A1CF (APOBEC1 complementation factor) in Homo sapiens

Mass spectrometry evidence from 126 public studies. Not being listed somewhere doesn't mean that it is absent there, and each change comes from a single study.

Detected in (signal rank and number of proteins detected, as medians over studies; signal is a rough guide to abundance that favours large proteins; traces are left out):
- Huh7 cells (Homo sapiens with SARS coronavirus)  #470 of 6500 (1 study)
- Huh7 cells (Homo sapiens with MERS coronavirus)  #650 of 6900 (1 study)
- Huh7 cells  #720 of 6900 (11 studies, middle half 590 to 850)
- Huh-7 Lunet cells  #480 of 2700 (1 study)
- Hep3B2.1-7 cells  #850 of 6600 (1 study)
- Huh1 cells  #810 of 5900 (2 studies, 740 to 890)
- liver spheroids  #740 of 3700 (2 studies, 640 to 840)
- VL-17A cells  #980 of 6100 (1 study)
- Huh7 cells (Homo sapiens with Severe acute respiratory syndrome coronavirus 2)  #1000 of 5900 (2 studies, 560 to 1500)
- hepatocytes  #810 of 3500 (7 studies, 560 to 1200)
- liver  #1100 of 4700 (20 studies, middle half 810 to 1200)
- primary hepatocytes  #1100 of 4900 (3 studies)
- pancreatic β-like cell spheroids  #800 of 2400 (1 study)
- hepatocyte spheroids  #990 of 3200 (3 studies, 700 to 1100)
- Huh7 cells (Homo sapiens with Dengue virus)  #810 of 1800 (1 study)
- Huh7 cells (Homo sapiens with Zika virus)  #820 of 1800 (1 study)
- HepG2 cells  #1600 of 6400 (18 studies, middle half 1200 to 2400)
- C3A cells  #1200 of 3400 (1 study)
- Huh7 cells (Homo sapiens with Poliovirus)  #880 of 1800 (1 study)
- HepaRG cells  #1000 of 2300 (2 studies, 540 to 1400)
- AsPC-1 cells  #1600 of 5300 (2 studies, 1400 to 1700)
- HepAD38 cells  #1400 of 4400 (1 study)
- Caco-2 cells (Homo sapiens with Severe acute respiratory syndrome coronavirus 2)  #1600 of 5200 (3 studies, 1400 to 2900)
- kidney tubulointerstitium  #1800 of 6800 (1 study)
- colorectal cancer organoids  #1900 of 6200 (1 study)
- 293T cells  #2100 of 7600 (1 study)
- 293T cells (Homo sapiens with Severe acute respiratory syndrome coronavirus 2)  #2100 of 7600 (1 study)
- stem cell-derived islets  #1800 of 4700 (1 study)
- jejunal enterocytes  #2100 of 6200 (1 study)
- pancreatic neuroendocrine neoplasm  #2200 of 7000 (1 study)
- Caco-2 cells  #2000 of 5200 (3 studies, 1600 to 2600)
- intestine  #1500 of 2600 (1 study)
- metastatic pancreatic ductal adenocarcinoma tumor  #2500 of 7000 (1 study)
- SW1463 cells  #2800 of 8600 (1 study)
- intestinal organoid monolayers (Homo sapiens with microbial community)  #2400 of 6300 (1 study)
- ileum  #1900 of 3500 (1 study)
- kidney  #2600 of 6400 (1 study)
- Calu-3 cells (Homo sapiens with Severe acute respiratory syndrome coronavirus 2)  #3000 of 7400 (1 study)
- BT-474 cells  #2400 of 4800 (1 study)
- induced hepatocytes  #2700 of 5900 (1 study)
- jejunal mucosa  #2800 of 6400 (1 study)
- Calu-3 cells  #3100 of 7400 (1 study)
- colorectal tumor  #3300 of 8000 (2 studies, 2500 to 4200)
- SNU-423 cells  #3000 of 6600 (1 study)
- pancreas  #3000 of 6200 (3 studies, 2500 to 3300)
- skeletal muscle  #2700 of 5100 (1 study)
- exocrine pancreas  #3000 of 5800 (2 studies, 2600 to 3400)
- HCCLM3 cells  #3000 of 5800 (1 study)
- BT-549 cells  #2800 of 4800 (1 study)
- pancreatic islets  #3100 of 5800 (2 studies, 2900 to 3300)
- kidney tubules  #2900 of 5000 (1 study)
- T47D cells  #2900 of 4800 (1 study)
- kidney cortex  #3400 of 6200 (1 study)
- liver metastasis  #3700 of 7000 (1 study)
- exocrine pancreas parenchyma  #3400 of 5900 (1 study)
- HT-1080 cells  #4200 of 8200 (1 study)
- A549-ACE2 cells  #3700 of 6300 (1 study)
- TT cells  #4300 of 8100 (1 study)
- ovarian tumor  #4200 of 7300 (1 study)
- A549-ACE2 cells (Homo sapiens with Severe acute respiratory syndrome coronavirus 2)  #3900 of 6300 (1 study)
- LS1034 cells  #4400 of 7900 (1 study)
- colon goblet cells  #4100 of 6800 (1 study)
- A549 cells  #4500 of 7400 (7 studies, 2200 to 5400)
- MDA-MB-468 cells  #5600 of 11000 (1 study)
- gastric cancer cell lines  #4700 of 7500 (1 study)
- 1321N1 cells  #5800 of 11000 (1 study)
- colon organoids  #4700 of 6800 (1 study)
- LS180 cells  #6600 of 11000 (1 study)

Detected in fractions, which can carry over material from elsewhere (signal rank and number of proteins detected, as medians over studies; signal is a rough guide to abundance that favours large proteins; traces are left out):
- Huh7 cells, nucleus  #360 of 4200 (1 study)
- RKO cells, culture medium  #370 of 2200 (1 study)
- Huh7 cells, polysomes (Homo sapiens with Poliovirus)  #270 of 990 (1 study)
- virions (Zaire ebolavirus with Homo sapiens)  #510 of 3300 (1 study)
- Huh7 cells, polysomes  #290 of 990 (1 study)
- Huh7 cells, cytoplasm  #1000 of 5700 (1 study)
- liver, microsomes  #1100 of 3800 (1 study)

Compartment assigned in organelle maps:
- nucleus  NCI-H727 cells

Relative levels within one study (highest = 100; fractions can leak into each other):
- liver cancer cell lines 100, large intestine cancer cell lines 18, stomach cancer cell lines 11, pancreas cancer cell lines 10, down to skin cancer cell lines 4
- hepatocytes 100, Kupffer cells 5
- Huh7 cells 100, HuH-1 cells 76, Hep3B cells 42, PLC/PRF/5 cells 37, down to SNU-387 cells 1
- AsPC-1 cells 100, SW1990 cells 1

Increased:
- 3D culture vs 2D culture, in human C3A hepatocellular carcinoma cells: 1.6-fold (n=3)
- differentiated cells vs stem cells, in differentiated epithelial cells of human colon organoids grown in vitro vs stem cells of human colon organoids grown in vitro: 2.3-fold (n=3)
- induced hepatocytes vs iPSCs, both control, in induced hepatocytes differentiated from human iPSCs in culture vs human induced pluripotent stem cells: quantified only in iHep control (n=5)
- day 7 of differentiation vs day 0 iPSCs, in human Ff-I01 iPSCs differentiated into hepatocyte-like cells in 2D culture: 1.9-fold (n=3)
- day 9 of differentiation vs day 0 iPSCs, in human Ff-I01 iPSCs differentiated into hepatocyte-like cells in 2D culture: 2-fold (n=3)
- day 11 of differentiation vs day 0 iPSCs, in human Ff-I01 iPSCs differentiated into hepatocyte-like cells in 2D culture: 7.2-fold (n=3)
- day 13 of differentiation vs day 0 iPSCs, in human Ff-I01 iPSCs differentiated into hepatocyte-like cells in 2D culture: 19-fold (n=3); this study has 2 more such comparisons
- apical-out suspension culture vs Matrigel culture, both in differentiation medium for 6 days, in human jejunal enteroids derived from adult stem cells: 27-fold (n=4)
- hepatocellular carcinoma vs intrahepatic cholangiocarcinoma on normal liver, in fresh-frozen tumour tissue from patients with liver or bile duct cancers: 5.6-fold (n=6)
- day 59 duct-like organoids vs day 13 pancreatic progenitors, in pancreatic cells differentiated in vitro from human embryonic stem cell line HUES8: 16-fold (n=3)
- signet ring carcinoma cells vs non-cancerous epithelial cells, in laser-microdissected cells from formalin-fixed prostate tissue of a patient with signet ring cell carcinoma: quantified only in signet ring cells (n=3)

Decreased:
- high-dose deoxynivalenol vs DMSO vehicle, in differentiated human HepaRG hepatocyte-like cells: 1.6-fold (n=4)
- Crohn's disease vs healthy control, in intestinal biopsies (ileum or colon) from newly diagnosed, treatment-naive patients and healthy controls: 1.8-fold (n=67)
- day 60 vs day 5 of maturation, cTnC D65A mutant, in human iPSC-derived cardiomyocytes: quantified only in D65A day 5 (n=3)
- lymphocyte-rich hepatocellular carcinoma vs adjacent normal tissue, in formalin-fixed paraffin-embedded liver tissue from patients with hepatocellular carcinoma: 1.7-fold (n=13)
- severe alcohol-related hepatitis vs healthy liver, in RIPA-soluble protein fraction of human liver tissue: 2.1-fold (n=11)
- severe alcohol-related hepatitis vs alcohol-related cirrhosis, in RIPA-soluble protein fraction of human liver tissue: 1.5-fold (n=12)
- severe alcohol-related hepatitis vs healthy liver, in RIPA-insoluble protein fraction of human liver tissue: 3.6-fold (n=11)
- acidic pH 6.4 vs pH 7.4, both in hypoxia, in human SW1222 colorectal cancer cells: 1.8-fold (n=3)

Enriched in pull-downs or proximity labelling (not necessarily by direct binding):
- HBc-HA pull-down vs empty vector control pull-down, in anti-HA pull-downs from human HepG2-NTCP cells transfected with empty vector or HA-tagged hepatitis B virus core protein: quantified only in HBc-HA (n=3)
- UV crosslinked vs no UV, in eRIC RNA-binding protein captures from nuclear fractions of human HuH7 cells: 3.3-fold (n=3)
- HA-tagged IGF2BP2 pull-down vs empty-vector control pull-down, mock-infected, in anti-HA pull-downs from human Huh7.5 hepatoma cells: quantified only in IGF2BP2 mock (n=5)
- HA-tagged IGF2BP2 pull-down vs empty-vector control pull-down, Zika virus-infected, in anti-HA pull-downs from human Huh7.5 hepatoma cells: quantified only in IGF2BP2 ZIKV (n=5)

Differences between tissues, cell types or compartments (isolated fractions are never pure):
- hepatic stellate cells vs hepatocytes, in Homo sapiens: quantified only in Hepatocytes (n=3)
- HepG2 cells vs PH5CH hepatocytes, in Homo sapiens: 89-fold higher (n=3)
- Huh-7 Lunet hepatoma cells vs HEK293 cells, in Homo sapiens: quantified only in Huh-7 Lunet (n=4)
- liver sinusoidal endothelial cells vs hepatocytes, in Homo sapiens: quantified only in Hepatocytes (n=3)